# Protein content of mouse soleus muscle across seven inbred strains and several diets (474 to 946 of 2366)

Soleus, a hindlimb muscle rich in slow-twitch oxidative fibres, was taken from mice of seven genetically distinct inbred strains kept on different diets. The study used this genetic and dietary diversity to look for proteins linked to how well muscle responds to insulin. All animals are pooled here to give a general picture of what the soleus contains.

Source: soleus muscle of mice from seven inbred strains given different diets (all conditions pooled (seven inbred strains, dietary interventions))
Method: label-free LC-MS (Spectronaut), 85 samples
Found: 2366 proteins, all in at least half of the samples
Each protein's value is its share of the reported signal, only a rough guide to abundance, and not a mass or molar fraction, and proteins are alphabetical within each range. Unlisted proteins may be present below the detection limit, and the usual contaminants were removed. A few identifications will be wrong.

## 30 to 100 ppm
Symbol	Accession	Protein name
Aamdc	Q8R0P4	Mth938 domain-containing protein
Ace	P09470	Angiotensin-converting enzyme
Actbl2	Q8BFZ3	Beta-actin-like protein 2
Actn3	O88990	Alpha-actinin-3
Adk	P55264	Adenosine kinase
Adprhl1	Q8BGK2	Inactive ADP-ribosyltransferase ARH2
Adsl	P54822	Adenylosuccinate lyase
Afdn	Q9QZQ1	Afadin
Afm	O89020	Afamin
Ahcy	P50247	Adenosylhomocysteinase
Ak2	Q9WTP6	Adenylate kinase 2, mitochondrial
Ak3	Q9WTP7	GTP:AMP phosphotransferase AK3, mitochondrial
Ak5	Q920P5	Adenylate kinase isoenzyme 5
Alyref	O08583	THO complex subunit 4
Anp32b	Q9EST5	Acidic leucine-rich nuclear phosphoprotein 32 family member B
Anp32e	P97822	Acidic leucine-rich nuclear phosphoprotein 32 family member E
Anpep	P97449	Aminopeptidase N
Anxa3	O35639	Annexin A3
Aoc3	O70423	Amine oxidase [copper-containing] 3
Apoe	P08226	Apolipoprotein E
Apoh	Q01339	Beta-2-glycoprotein 1
Apoo	Q9DCZ4	MICOS complex subunit Mic26
Aprt	P08030	Adenine phosphoribosyltransferase
Aqp1	Q02013	Aquaporin-1
Arf2	Q8BSL7	ADP-ribosylation factor 2
Arf4/Arf5/Arf2	P61750	ADP-ribosylation factor 4
Arpc5	Q9CPW4	Actin-related protein 2/3 complex subunit 5
Arpc5l	Q9D898	Actin-related protein 2/3 complex subunit 5-like protein
Asrgl1	Q8C0M9	Isoaspartyl peptidase/L-asparaginase
Atic	Q9CWJ9	Bifunctional purine biosynthesis protein ATIC
Atp1a1	Q8VDN2	Sodium/potassium-transporting ATPase subunit alpha-1
Atp1a2	Q6PIE5	Sodium/potassium-transporting ATPase subunit alpha-2
Atp2a2	O55143	Sarcoplasmic/endoplasmic reticulum calcium ATPase 2
Atp5f1c	Q91VR2	ATP synthase F(1) complex subunit gamma, mitochondrial
Atp5f1e	P56382	ATP synthase F(1) complex subunit epsilon, mitochondrial
Atp5pb	Q9CQQ7	ATP synthase peripheral stalk subunit b, mitochondrial
Atp6v1g1	Q9CR51	V-type proton ATPase subunit G 1
Azgp1	Q64726	Zinc-alpha-2-glycoprotein
Bcat2	O35855	Branched-chain-amino-acid aminotransferase, mitochondrial
Bdh1	Q80XN0	D-beta-hydroxybutyrate dehydrogenase, mitochondrial
Bola1	Q9D8S9	BolA-like protein 1
Bpgm	P15327	Bisphosphoglycerate mutase
Btf3	Q64152	Transcription factor BTF3
Ca1	P13634	Carbonic anhydrase 1
Cab39l	Q9DB16	Calcium-binding protein 39-like
Canx	P35564	Calnexin
Capg	P24452	Macrophage-capping protein
Capn2	O08529	Calpain-2 catalytic subunit
Capns1	O88456	Calpain small subunit 1
Capza2	P47754	F-actin-capping protein subunit alpha-2
Capzb	P47757	F-actin-capping protein subunit beta
Cat	P24270	Catalase
Cav3	P51637	Caveolin-3
Cavin3	Q91VJ2	Caveolae-associated protein 3
Cavin4	A2AMM0	Caveolae-associated protein 4
Cbr1	P48758	Carbonyl reductase [NADPH] 1
Ccdc124	Q9D8X2	Coiled-coil domain-containing protein 124
Cd47	Q61735	Leukocyte surface antigen CD47
Cd9	P40240	CD9 antigen
Cirbp	P60824	Cold-inducible RNA-binding protein
Cisd2	Q9CQB5	CDGSH iron-sulfur domain-containing protein 2
Clic1	Q9Z1Q5	Chloride intracellular channel protein 1
Clip1	Q922J3	CAP-Gly domain-containing linker protein 1
Cltc	Q68FD5	Clathrin heavy chain 1
Cmbl	Q8R1G2	Carboxymethylenebutenolidase homolog
Cmc2	Q8K199	COX assembly mitochondrial protein 2 homolog
Cmya5	Q70KF4	Cardiomyopathy-associated protein 5
Cnbp	P53996	CCHC-type zinc finger nucleic acid binding protein
Cndp2	Q9D1A2	Cytosolic non-specific dipeptidase
Cnpy2	Q9QXT0	Protein canopy homolog 2
Col11a1	Q61245	Collagen alpha-1(XI) chain
Col11a2	Q64739	Collagen alpha-2(XI) chain
Col12a1	Q60847	Collagen alpha-1(XII) chain
Col4a2	P08122	Collagen alpha-2(IV) chain
Col6a1	Q04857	Collagen alpha-1(VI) chain
Col6a2	Q02788	Collagen alpha-2(VI) chain
Cox6a2	P43023	Cytochrome c oxidase subunit 6A2, mitochondrial
Cp	Q61147	Ceruloplasmin
Cpt1b	Q924X2	Carnitine O-palmitoyltransferase 1, muscle isoform
Crat	P47934	Carnitine O-acetyltransferase
Crip2	Q9DCT8	Cysteine-rich protein 2
Cstb	Q62426	Cystatin-B
Ctsd	P18242	Cathepsin D
Cyb5r3	Q9DCN2	NADH-cytochrome b5 reductase 3
Ddah2	Q99LD8	Putative hydrolase DDAH2
Dffa	O54786	DNA fragmentation factor subunit alpha
Dhdh	Q9DBB8	Trans-1,2-dihydrobenzene-1,2-diol dehydrogenase
Dnpep	Q9Z2W0	Aspartyl aminopeptidase
Dpep1	P31428	Dipeptidase 1
Dpy30	Q99LT0	Protein dpy-30 homolog
Dpysl2	O08553	Dihydropyrimidinase-related protein 2
Ech1	O35459	Delta(3,5)-Delta(2,4)-dienoyl-CoA isomerase, mitochondrial
Edf1	Q9JMG1	Endothelial differentiation-related factor 1
Eif1	P48024	Eukaryotic translation initiation factor 1
Eif4a2/Eif4a1	P10630	Eukaryotic initiation factor 4A-II
Emd	O08579	Emerin
Ephx2	P34914	Bifunctional epoxide hydrolase 2
Esd	Q9R0P3	S-formylglutathione hydrolase
Etfdh	Q921G7	Electron transfer flavoprotein-ubiquinone oxidoreductase, mitochondrial
Ethe1	Q9DCM0	Persulfide dioxygenase ETHE1, mitochondrial
F13a1	Q8BH61	Coagulation factor XIII A chain
F2	P19221	Prothrombin
Fahd1	Q8R0F8	Oxaloacetate tautomerase FAHD1, mitochondrial
Fasn	P19096	Fatty acid synthase
Fdx1	P46656	Adrenodoxin, mitochondrial
Fgb	Q8K0E8	Fibrinogen beta chain
Fgg	Q8VCM7	Fibrinogen gamma chain
Fundc2	Q9D6K8	FUN14 domain-containing protein 2
Fxn	O35943	Frataxin, mitochondrial
Gbe1	Q9D6Y9	1,4-alpha-glucan-branching enzyme
Gcsh	Q91WK5	Glycine cleavage system H protein, mitochondrial
Gda	Q9R111	Guanine deaminase
Gdi2	Q61598	Rab GDP dissociation inhibitor beta
Glod4	Q9CPV4	Glyoxalase domain-containing protein 4
Glud1	P26443	Glutamate dehydrogenase 1, mitochondrial
Gpt	Q8QZR5	Alanine aminotransferase 1
Grhpr	Q91Z53	Glyoxylate reductase/hydroxypyruvate reductase
Gsr	P47791	Glutathione reductase, mitochondrial
Gsta4	P24472	Glutathione S-transferase A4
Gstm2	P15626	Glutathione S-transferase Mu 2
Gstm5	P48774	Glutathione S-transferase Mu 5
Gstz1	Q9WVL0	Maleylacetoacetate isomerase
H1-2	P15864	Histone H1.2
H2az1/H2az2	P0C0S6	Histone H2A.Z
Hagh	Q99KB8	Hydroxyacylglutathione hydrolase, mitochondrial
Hibadh	Q99L13	3-hydroxyisobutyrate dehydrogenase, mitochondrial
Hibch	Q8QZS1	3-hydroxyisobutyryl-CoA hydrolase, mitochondrial
Hint2	Q9D0S9	Adenosine 5'-monophosphoramidase HINT2
Hmgb2	P30681	High mobility group protein B2
Hnrnpa1	P49312	Heterogeneous nuclear ribonucleoprotein A1
Hnrnpd	Q60668	Heterogeneous nuclear ribonucleoprotein D0
Hnrnpdl	Q9Z130	Heterogeneous nuclear ribonucleoprotein D-like
Hrg	Q9ESB3	Histidine-rich glycoprotein
Hsbp1	Q9CQZ1	Heat shock factor-binding protein 1
Hsd17b10	O08756	3-hydroxyacyl-CoA dehydrogenase type-2
Hsp90aa1	P07901	Heat shock protein HSP 90-alpha
Hsp90b1	P08113	Endoplasmin
Hspa1b/Hspa1a	P17879	Heat shock 70 kDa protein 1B
Hspa1l/Hspa1b/Hspa1a	P16627	Heat shock 70 kDa protein 1-like
Idh1	O88844	Isocitrate dehydrogenase [NADP] cytoplasmic
Ighg/Ighg2a	P01863	Ig gamma-2A chain C region, A allele
Ighg1	P01868	Ig gamma-1 chain C region secreted form
Igkc	P01837	Immunoglobulin kappa constant
Il1rap	Q61730	Interleukin-1 receptor accessory protein
Inmt	P40936	Indolethylamine N-methyltransferase
Isca2	Q9DCB8	Iron-sulfur cluster assembly 2 homolog, mitochondrial
Ivd	Q9JHI5	Isovaleryl-CoA dehydrogenase, mitochondrial
Khsrp	Q3U0V1	Far upstream element-binding protein 2
Lamc1	P02468	Laminin subunit gamma-1
Lamp2	P17047	Lysosome-associated membrane glycoprotein 2
Lcp1	Q61233	Plastin-2
Lrrc59	Q922Q8	Leucine-rich repeat-containing protein 59
Lsm3	P62311	U6 snRNA-associated Sm-like protein LSm3
Ly6c1	P0CW02	Lymphocyte antigen 6C1
Lypla1	P97823	Acyl-protein thioesterase 1
Lyrm7	Q9DA03	Complex III assembly factor LYRM7
Lzic	Q8K3C3	Protein LZIC
Marcks	P26645	Myristoylated alanine-rich C-kinase substrate
Mavs	Q8VCF0	Mitochondrial antiviral-signaling protein
Mdp1	Q9D967	Magnesium-dependent phosphatase 1
Mfap5	Q9QZJ6	Microfibrillar-associated protein 5
Mpi	Q924M7	Mannose-6-phosphate isomerase
Mrpl50	Q8VDT9	Large ribosomal subunit protein mL50
Msn	P26041	Moesin
Msrb3	Q8BU85	Methionine-R-sulfoxide reductase B3, mitochondrial
Mtdh	Q80WJ7	Protein LYRIC
Mtpn	P62774	Myotrophin
Mup1/Mup2	P11588	Major urinary protein 1
Myh9	Q8VDD5	Myosin-9
Myl9	Q9CQ19	Myosin regulatory light polypeptide 9
Myoz3	Q8R4E4	Myozenin-3
Nampt	Q99KQ4	Nicotinamide phosphoribosyltransferase
Nap1l4	Q78ZA7	Nucleosome assembly protein 1-like 4
Ncl	P09405	Nucleolin
Ndufa12	Q7TMF3	NADH dehydrogenase [ubiquinone] 1 alpha subcomplex subunit 12
Ndufa3	Q9CQ91	NADH dehydrogenase [ubiquinone] 1 alpha subcomplex subunit 3
Ndufa5	Q9CPP6	NADH dehydrogenase [ubiquinone] 1 alpha subcomplex subunit 5
Ndufa6	Q9CQZ5	NADH dehydrogenase [ubiquinone] 1 alpha subcomplex subunit 6
Ndufb11	O09111	NADH dehydrogenase [ubiquinone] 1 beta subcomplex subunit 11, mitochondrial
Ndufb3	Q9CQZ6	NADH dehydrogenase [ubiquinone] 1 beta subcomplex subunit 3
Ndufb5	Q9CQH3	NADH dehydrogenase [ubiquinone] 1 beta subcomplex subunit 5, mitochondrial
Ndufb6	Q3UIU2	NADH dehydrogenase [ubiquinone] 1 beta subcomplex subunit 6
Ndufc2	Q9CQ54	NADH dehydrogenase [ubiquinone] 1 subunit C2
Ndufv1	Q91YT0	NADH dehydrogenase [ubiquinone] flavoprotein 1, mitochondrial
Nefl	P08551	Neurofilament light polypeptide
Nefm	P08553	Neurofilament medium polypeptide
Nenf	Q9CQ45	Neudesin
Nexn	Q7TPW1	Nexilin
Nfu1	Q9QZ23	NFU1 iron-sulfur cluster scaffold homolog, mitochondrial
Nherf2	Q9JHL1	Na(+)/H(+) exchange regulatory cofactor NHE-RF2
Nid1	P10493	Nidogen-1
Nme1	P15532	Nucleoside diphosphate kinase A
Npepps	Q11011	Puromycin-sensitive aminopeptidase
Npm1	Q61937	Nucleophosmin
Nsfl1c	Q9CZ44	NSFL1 cofactor p47
Nt5c3a	Q9D020	Cytosolic 5'-nucleotidase 3A
Nucb1	Q02819	Nucleobindin-1
Orm1	Q60590	Alpha-1-acid glycoprotein 1
Orm2/Orm1	P07361	Alpha-1-acid glycoprotein 2
Oxsr1	Q6P9R2	Serine/threonine-protein kinase OSR1
Palm	Q9Z0P4	Paralemmin-1
Palmd	Q9JHU2	Palmdelphin
Pcbp1	P60335	Poly(rC)-binding protein 1
Pcmt1	P23506	Protein-L-isoaspartate(D-aspartate) O-methyltransferase
Pdhb	Q9D051	Pyruvate dehydrogenase E1 component subunit beta, mitochondrial
Pdhx	Q8BKZ9	Pyruvate dehydrogenase protein X component, mitochondrial
Pex19	Q8VCI5	Peroxisomal biogenesis factor 19
Pfdn1	Q9CWM4	Prefoldin subunit 1
Pfdn2	O70591	Prefoldin subunit 2
Pfdn6	Q03958	Prefoldin subunit 6
Pgd	Q9DCD0	6-phosphogluconate dehydrogenase, decarboxylating
Pgrmc1	O55022	Membrane-associated progesterone receptor component 1
Pgrmc2	Q80UU9	Membrane-associated progesterone receptor component 2
Phb1	P67778	Prohibitin 1
Plec	Q9QXS1	Plectin
Plp2	Q9R1Q7	Proteolipid protein 2
Plpbp	Q9Z2Y8	Pyridoxal phosphate homeostasis protein
Podxl	Q9R0M4	Podocalyxin
Ppa1	Q9D819	Inorganic pyrophosphatase
Ppp1r12b	Q8BG95	Protein phosphatase 1 regulatory subunit 12B
Ppp1r1a	Q9ERT9	Protein phosphatase 1 regulatory subunit 1A
Ppp2r1a	Q76MZ3	Serine/threonine-protein phosphatase 2A 65 kDa regulatory subunit A alpha isoform
Prkaca/Prkacb	P05132	cAMP-dependent protein kinase catalytic subunit alpha
Prkcsh	O08795	Glucosidase 2 subunit beta
Psma1	Q9R1P4	Proteasome subunit alpha type-1
Psmd9	Q9CR00	26S proteasome non-ATPase regulatory subunit 9
Psme1	P97371	Proteasome activator complex subunit 1
Ptges3	Q9R0Q7	Prostaglandin E synthase 3
Ptgr2	Q8VDQ1	Prostaglandin reductase 2
Ptma	P26350	Prothymosin alpha
Ptpa	P58389	Serine/threonine-protein phosphatase 2A activator
Pygb	Q8CI94	Glycogen phosphorylase, brain form
Qdpr	Q8BVI4	Dihydropteridine reductase
Rab11b	P46638	Ras-related protein Rab-11B
Rab35	Q6PHN9	Ras-related protein Rab-35
Rab7a	P51150	Ras-related protein Rab-7a
Rac1	P63001	Ras-related C3 botulinum toxin substrate 1
Rad23a	P54726	UV excision repair protein RAD23 homolog A
Rad23b	P54728	UV excision repair protein RAD23 homolog B
Ran	P62827	GTP-binding nuclear protein Ran
Ranbp1	P34022	Ran-specific GTPase-activating protein
Rap1a/Rap1b	P62835	Ras-related protein Rap-1A
Rbm3	O89086	RNA-binding protein 3
Rcn2	Q8BP92	Reticulocalbin-2
Rcn3	Q8BH97	Reticulocalbin-3
Rcsd1	Q3UZA1	CapZ-interacting protein
Rnh1	Q91VI7	Ribonuclease inhibitor
Rpl11	Q9CXW4	Large ribosomal subunit protein uL5
Rpl12	P35979	Large ribosomal subunit protein uL11
Rpl22	P67984	Large ribosomal subunit protein eL22
Rpl27a	P14115	Large ribosomal subunit protein uL15
Rpl31	P62900	Large ribosomal subunit protein eL31
Rpl38	Q9JJI8	Large ribosomal subunit protein eL38
Rps10	P63325	Small ribosomal subunit protein eS10
Rps14	P62264	Small ribosomal subunit protein uS11
Rps18	P62270	Small ribosomal subunit protein uS13
Rps20	P60867	Small ribosomal subunit protein uS10
Rpsa	P14206	Small ribosomal subunit protein uS2
Sar1a/Sar1b	P36536	Small COPII coat GTPase SAR1A
Sarnp	Q9D1J3	SAP domain-containing ribonucleoprotein
Scn4b	Q7M729	Sodium channel regulatory subunit beta-4
Sec61b	Q9CQS8	Protein transport protein Sec61 subunit beta
Serpina6	Q06770	Corticosteroid-binding globulin
Serpinf1	P97298	Pigment epithelium-derived factor
Set	Q9EQU5	Protein SET
Sgca	P82350	Alpha-sarcoglycan
Sgcg	P82348	Gamma-sarcoglycan
Sh3bgrl	Q9JJU8	Adapter Sh3bgrl
Sh3bgrl3	Q91VW3	SH3 domain-binding glutamic acid-rich-like protein 3
Slc25a5	P51881	ADP/ATP translocase 2
Slc44a2	Q8BY89	Choline transporter-like protein 2
Slc4a1	P04919	Band 3 anion transport protein
Snap23	O09044	Synaptosomal-associated protein 23
Snx3	O70492	Sorting nexin-3
Spr	Q64105	Sepiapterin reductase
Sptan1	P16546	Spectrin alpha chain, non-erythrocytic 1
Srsf1	Q6PDM2	Serine/arginine-rich splicing factor 1
Srsf2	Q62093	Serine/arginine-rich splicing factor 2
Srsf3	P84104	Serine/arginine-rich splicing factor 3
Ssr1	Q9CY50	Translocon-associated protein subunit alpha
St13	Q99L47	Hsc70-interacting protein
Stx12	Q9ER00	Syntaxin-12
Syn3	Q8JZP2	Synapsin-3
Sync	Q9EPM5	Syncoilin
Synm	Q70IV5	Synemin
Synpo2l	Q8BWB1	Synaptopodin 2-like protein
Tagln	P37804	Transgelin
Taldo1	Q93092	Transaldolase
Tbca	P48428	Tubulin-specific chaperone A
Tceal5	Q8CCT4	Transcription elongation factor A protein-like 5
Tfam	P40630	Transcription factor A, mitochondrial
Timm10	P62073	Mitochondrial import inner membrane translocase subunit Tim10
Tmod1	P49813	Tropomodulin-1
Tmpo	Q61029	Lamina-associated polypeptide 2, isoforms beta/delta/epsilon/gamma
Tmsb4x	P20065	Thymosin beta-4
Tom1	O88746	Target of Myb1 membrane trafficking protein
Tomm20	Q9DCC8	Mitochondrial import receptor subunit TOM20 homolog
Tomm5	B1AXP6	Mitochondrial import receptor subunit TOM5 homolog
Tpd52	Q62393	Tumor protein D52
Trdn	E9Q9K5	Triadin
Trim72	Q1XH17	Tripartite motif-containing protein 72
Txnl1	Q8CDN6	Thioredoxin-like protein 1
Ubap2l	Q80X50	Ubiquitin-associated protein 2-like
Ube2b	P63147	Ubiquitin-conjugating enzyme E2 B
Ube2k	P61087	Ubiquitin-conjugating enzyme E2 K
Ubqln1	Q8R317	Ubiquilin-1
Ubxn1	Q922Y1	UBX domain-containing protein 1
Uchl1	Q9R0P9	Ubiquitin carboxyl-terminal hydrolase isozyme L1
Uchl3	Q9JKB1	Ubiquitin carboxyl-terminal hydrolase isozyme L3
Ufm1	P61961	Ubiquitin-fold modifier 1
Uqcrq	Q9CQ69	Cytochrome b-c1 complex subunit 8
Usp5	P56399	Ubiquitin carboxyl-terminal hydrolase 5
Vamp5	Q9Z2P8	Vesicle-associated membrane protein 5
Vapa	Q9WV55	Vesicle-associated membrane protein-associated protein A
Vat1	Q62465	Synaptic vesicle membrane protein VAT-1 homolog
Vcl	Q64727	Vinculin
Vtn	P29788	Vitronectin
Vwa5a	Q99KC8	von Willebrand factor A domain-containing protein 5A
Ybx1	P62960	Y-box-binding protein 1
Ywhab	Q9CQV8	14-3-3 protein beta/alpha
Ywhah	P68510	14-3-3 protein eta
Ywhaq	P68254	14-3-3 protein theta

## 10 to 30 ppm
Symbol	Accession	Protein name
Acaa1a	Q921H8	3-ketoacyl-CoA thiolase A, peroxisomal
Actn4	P57780	Alpha-actinin-4
Acyp1	P56376	Acylphosphatase-1
Akap12	Q9WTQ5	A-kinase anchor protein 12
Akr1a1	Q9JII6	Aldo-keto reductase family 1 member A1
Akr1e2	Q9DCT1	1,5-anhydro-D-fructose reductase
Aldh4a1	Q8CHT0	Delta-1-pyrroline-5-carboxylate dehydrogenase, mitochondrial
Anxa4	P97429	Annexin A4
Arl6ip5	Q8R5J9	PRA1 family protein 3
Arpc4	P59999	Actin-related protein 2/3 complex subunit 4
Atp5mj	P56379	ATP synthase F(0) complex subunit j, mitochondrial
Atp6v1f	Q9D1K2	V-type proton ATPase subunit F
Auh	Q9JLZ3	Methylglutaconyl-CoA hydratase, mitochondrial
Bag2	Q91YN9	BAG family molecular chaperone regulator 2
Bcam	Q9R069	Basal cell adhesion molecule
Bcl2l13	P59017	Bcl-2-like protein 13
Bnip3	O55003	BCL2/adenovirus E1B 19 kDa protein-interacting protein 3
Bola3	Q8CEI1	BolA-like protein 3
Cacna2d1	O08532	Voltage-dependent calcium channel subunit alpha-2/delta-1
Cav2	Q9WVC3	Caveolin-2
Cct8	P42932	T-complex protein 1 subunit theta
Cd163	Q2VLH6	Scavenger receptor cysteine-rich type 1 protein M130
Cd44	P15379	CD44 antigen
Cd81	P35762	CD81 antigen
Cdnf	Q8CC36	Cerebral dopamine neurotrophic factor
Ces1d	Q8VCT4	Carboxylesterase 1D
Ckap4	Q8BMK4	Cytoskeleton-associated protein 4
Clec3b	P43025	Tetranectin
Cma1	P21844	Chymase
Col3a1	P08121	Collagen alpha-1(III) chain
Comp	Q9R0G6	Cartilage oligomeric matrix protein
Cops8	Q8VBV7	COP9 signalosome complex subunit 8
Cotl1	Q9CQI6	Coactosin-like protein
Cpt2	P52825	Carnitine O-palmitoyltransferase 2, mitochondrial
Czib	Q8BHG2	CXXC motif containing zinc binding protein
Ddx39a/Ddx39b	Q8VDW0	ATP-dependent RNA helicase DDX39A
Denr	Q9CQJ6	Density-regulated protein
Dpysl3	Q62188	Dihydropyrimidinase-related protein 3
Eef1g	Q9D8N0	Elongation factor 1-gamma
Egfr	Q01279	Epidermal growth factor receptor
Ehd1	Q9WVK4	EH domain-containing protein 1
Ehd4	Q9EQP2	EH domain-containing protein 4
Entpd2	O55026	Ectonucleoside triphosphate diphosphohydrolase 2
Ewsr1	Q61545	RNA-binding protein EWS
Fahd2a	Q3TC72	Oxaloacetate tautomerase Fahd2a, mitochondrial
Fam136a	Q9CR98	Protein FAM136A
Fdx2	Q9CPW2	Ferredoxin-2, mitochondrial
Fkbp2	P45878	Peptidyl-prolyl cis-trans isomerase FKBP2
Flna	Q8BTM8	Filamin-A
Fubp1	Q91WJ8	Far upstream element-binding protein 1
Gcdh	Q60759	Glutaryl-CoA dehydrogenase, mitochondrial
Glrx3	Q9CQM9	Glutaredoxin-3
Glul	P15105	Glutamine synthetase
Gnai2	P08752	Guanine nucleotide-binding protein G(i) subunit alpha-2
Gnb4/Gnb1/Gnb2	P29387	Guanine nucleotide-binding protein subunit beta-4
Gng11	P61953	Guanine nucleotide-binding protein G(I)/G(S)/G(O) subunit gamma-11
Gng2	P63213	Guanine nucleotide-binding protein G(I)/G(S)/G(O) subunit gamma-2
Hebp1	Q9R257	Heme-binding protein 1
Hmga1	P17095	High mobility group protein HMG-I/HMG-Y
Hnrnpu	Q8VEK3	Heterogeneous nuclear ribonucleoprotein U
Inhca	Q9DBD0	Inhibitor of carbonic anhydrase
Itih4	A6X935	Inter alpha-trypsin inhibitor, heavy chain 4
Jpt1	P97825	Jupiter microtubule associated homolog 1
Klhl40	Q9D783	Kelch-like protein 40
Lamb2	Q61292	Laminin subunit beta-2
Lap3	Q9CPY7	Cytosol aminopeptidase
Letm1	Q9Z2I0	Mitochondrial proton/calcium exchanger protein
Lmnb1	P14733	Lamin-B1
Lrrc20	Q8CI70	Leucine-rich repeat-containing protein 20
M6pr	P24668	Cation-dependent mannose-6-phosphate receptor
Macroh2a1	Q9QZQ8	Core histone macro-H2A.1
Manf	Q9CXI5	Mesencephalic astrocyte-derived neurotrophic factor
Map2k6	P70236	Dual specificity mitogen-activated protein kinase kinase 6
Mapk12	O08911	Mitogen-activated protein kinase 12
Mcee	Q9D1I5	Methylmalonyl-CoA epimerase, mitochondrial
Mcfd2	Q8K5B2	Multiple coagulation factor deficiency protein 2 homolog
Mfap2	P55002	Microfibrillar-associated protein 2
Micos13	Q8R404	MICOS complex subunit MIC13
Mpst	Q99J99	3-mercaptopyruvate sulfurtransferase
Mrpl40	Q9Z2Q5	Large ribosomal subunit protein mL40
Mrpl41	Q9CQN7	Large ribosomal subunit protein mL41
Msrb2	Q78J03	Methionine-R-sulfoxide reductase B2, mitochondrial
Nap1l1	P28656	Nucleosome assembly protein 1-like 1
Ndufa10	Q99LC3	NADH dehydrogenase [ubiquinone] 1 alpha subcomplex subunit 10, mitochondrial
Ndufa9	Q9DC69	NADH dehydrogenase [ubiquinone] 1 alpha subcomplex subunit 9, mitochondrial
Ndufb4	Q9CQC7	NADH dehydrogenase [ubiquinone] 1 beta subcomplex subunit 4
Ndufs2	Q91WD5	NADH dehydrogenase [ubiquinone] iron-sulfur protein 2, mitochondrial
Nid2	O88322	Nidogen-2
Nit2	Q9JHW2	Omega-amidase NIT2
Npc2	Q9Z0J0	NPC intracellular cholesterol transporter 2
Nqo2	Q9JI75	Ribosyldihydronicotinamide dehydrogenase [quinone]
Nucb2	P81117	Nucleobindin-2
Oat	P29758	Ornithine aminotransferase, mitochondrial
Otub1	Q7TQI3	Ubiquitin thioesterase OTUB1
Pakap	O54931	PALM2-AKAP2 fusion protein
Pdk2	Q9JK42	[Pyruvate dehydrogenase (acetyl-transferring)] kinase isozyme 2, mitochondrial
Pdxk	Q8K183	Pyridoxal kinase
Pea15	Q62048	Astrocytic phosphoprotein PEA-15
Pfn2	Q9JJV2	Profilin-2
Pkig	O70139	cAMP-dependent protein kinase inhibitor gamma
Plg	P20918	Plasminogen
Postn	Q62009	Periostin
Ppa2	Q91VM9	Inorganic pyrophosphatase 2, mitochondrial
Ppib	P24369	Peptidyl-prolyl cis-trans isomerase B
Ppm1b	P36993	Protein phosphatase 1B
Ppp1r7	Q3UM45	Protein phosphatase 1 regulatory subunit 7
Prep	Q9QUR6	Prolyl endopeptidase
Psma5	Q9Z2U1	Proteasome subunit alpha type-5
Psmb1	O09061	Proteasome subunit beta type-1
Psmb6	Q60692	Proteasome subunit beta type-6
Psmc3	O88685	26S proteasome regulatory subunit 6A
Qki	Q9QYS9	KH domain-containing RNA-binding protein QKI
Rab10	P61027	Ras-related protein Rab-10
Rbm24/Rbm38	D3Z4I3	RNA-binding protein 24
Rpl14	Q9CR57	Large ribosomal subunit protein eL14
Rpl18	P35980	Large ribosomal subunit protein eL18
Rpl19	P84099	Large ribosomal subunit protein eL19
Rpl23a	P62751	Large ribosomal subunit protein uL23
Rpl6	P47911	Large ribosomal subunit protein eL6
Rps17	P63276	Small ribosomal subunit protein eS17
Rps3	P62908	Small ribosomal subunit protein uS3
Rps3a	P97351	Small ribosomal subunit protein eS1
Rps6	P62754	Small ribosomal subunit protein eS6
Rps8	P62242	Small ribosomal subunit protein eS8
Rps9	Q6ZWN5	Small ribosomal subunit protein uS4
Scrn3	Q3TMH2	Secernin-3
Serpinb1a	Q9D154	Leukocyte elastase inhibitor A
Serpinh1	P19324	Serpin H1
Slc25a11	Q9CR62	Mitochondrial 2-oxoglutarate/malate carrier protein
Slc25a12	Q8BH59	Electrogenic aspartate/glutamate antiporter SLC25A12, mitochondrial
Slirp	Q9D8T7	SRA stem-loop-interacting RNA-binding protein, mitochondrial
Smyd1	P97443	Histone-lysine N-methyltransferase Smyd1
Snca	O55042	Alpha-synuclein
Sparc	P07214	SPARC
Sptbn1	Q62261	Spectrin beta chain, non-erythrocytic 1
Stx7	O70439	Syntaxin-7
Suclg2	Q9Z2I8	Succinate--CoA ligase [GDP-forming] subunit beta, mitochondrial
Taco1	Q8K0Z7	Translational activator of cytochrome c oxidase 1
Tgfbi	P82198	Transforming growth factor-beta-induced protein ig-h3
Tgm2	P21981	Protein-glutamine gamma-glutamyltransferase 2
Tln1	P26039	Talin-1
Tpd52l1	O54818	Tumor protein D53
Tpsb2	P21845	Tryptase beta-2
Trmt112	Q9DCG9	Multifunctional methyltransferase subunit TRM112-like protein
Tuba8	Q9JJZ2	Tubulin alpha-8 chain
Tubb6	Q922F4	Tubulin beta-6 chain
Txlnb	Q8VBT1	Beta-taxilin
Vcan	Q62059	Versican core protein
Vti1b	O88384	Vesicle transport through interaction with t-SNAREs homolog 1B
Xdh	Q00519	Xanthine dehydrogenase/oxidase
Zyx	Q62523	Zyxin